PS 18:2_20:3

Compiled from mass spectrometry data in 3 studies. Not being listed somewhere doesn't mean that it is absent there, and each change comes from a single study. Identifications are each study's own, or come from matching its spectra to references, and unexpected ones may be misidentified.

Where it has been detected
• 1771 cells (Canis lupus familiaris)  1 study
• 17CM98 cells (Canis lupus familiaris)  1 study
• Abram cells (Canis lupus familiaris)  1 study
• Angus cells (Canis lupus familiaris)  1 study
• Bliley cells (Canis lupus familiaris)  1 study
• C2 cells (Canis lupus familiaris)  1 study
• CML10C2 cells (Canis lupus familiaris)  1 study
• CML6M cells (Canis lupus familiaris)  1 study
• CMT12 cells (Canis lupus familiaris)  1 study
• CMT27 cells (Canis lupus familiaris)  1 study
• CTAC cells (Canis lupus familiaris)  1 study
• Cindy-HSA cells (Canis lupus familiaris)  1 study
• D17 cells (Canis lupus familiaris)  1 study
• DH82 cells (Canis lupus familiaris)  1 study
• Den-HSA cells (Canis lupus familiaris)  1 study
• Gracie cells (Canis lupus familiaris)  1 study
• HMPOS cells (Canis lupus familiaris)  1 study
• Jones cells (Canis lupus familiaris)  1 study
• Kinsey cells (Canis lupus familiaris)  1 study
• McKinley cells (Canis lupus familiaris)  1 study
• Moresco cells (Canis lupus familiaris)  1 study
• Nike cells (Canis lupus familiaris)  1 study
• OS24 cells (Canis lupus familiaris)  1 study
• OSA8 cells (Canis lupus familiaris)  1 study
• PARKS cells (Canis lupus familiaris)  1 study
• SB cells (Canis lupus familiaris)  1 study
• STSA-1 cells (Canis lupus familiaris)  1 study
• Tyler1 cells (Canis lupus familiaris)  1 study
• Tyler2 cells (Canis lupus familiaris)  1 study
• Yamane cells (Canis lupus familiaris)  1 study
• Hep3B cells (Homo sapiens)  1 study
• liver (Mus musculus)  1 study